**Free fatty acids and lysophospholipids in colon of wild-type female mice on a high-fat diet**

Colons from wild-type female mice fed a high-fat diet for 24 weeks were rinsed, frozen and extracted for lipids. A targeted negative-mode LC-MS/MS panel measured free fatty acids and lysophospholipids (LPC, LPE, LPS, LPA, LPI, LPG and plasmalogen LPE). The colonic epithelium abundantly expresses secreted phospholipase A2 group X (sPLA2-X), which releases fatty acids and lysophospholipids from membrane phospholipids.

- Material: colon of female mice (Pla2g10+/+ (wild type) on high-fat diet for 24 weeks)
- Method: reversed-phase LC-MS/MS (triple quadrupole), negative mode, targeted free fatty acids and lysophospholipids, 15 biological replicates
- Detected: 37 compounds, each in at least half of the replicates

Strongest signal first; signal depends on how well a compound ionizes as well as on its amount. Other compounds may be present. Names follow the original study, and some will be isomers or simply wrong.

- LPC 16:0
- Stearic acid
- Palmitic acid
- LPC 18:0
- LPC 18:1
- Palmitoleic acid
- Oleic acid
- LPC 16:1
- LPE 18:0
- LPS 18:0
- LPS 18:1
- LPC 18:2
- LPA 18:0
- Arachidonic acid
- LPE 18:1
- LPE 16:0
- LPI 18:0
- DHA
- Linoleic acid
- EPA
- LPA 18:1
- LPA 16:0
- LPI 18:1
- LPI 16:0
- LPG 16:0
- LPS 16:0
- LPE 16:1
- LPG 18:1
- LPG 16:1
- LPA 16:1
- LPE 18:2
- LPE P-16:1
- LPG 18:0
- Docosapentaenoic acid
- LPG 18:2
- LPI 18:2
- LPS 16:1

LPC 16:0, stearic acid and palmitic acid lead the panel, followed by LPC 18:0 and LPC 18:1, so saturated and monounsaturated species dominate. Polyunsaturated free fatty acids such as arachidonic acid, DHA and EPA are detected at much lower levels. Peak areas from different lipid classes have different ionization efficiencies, so ranks across classes are only approximate.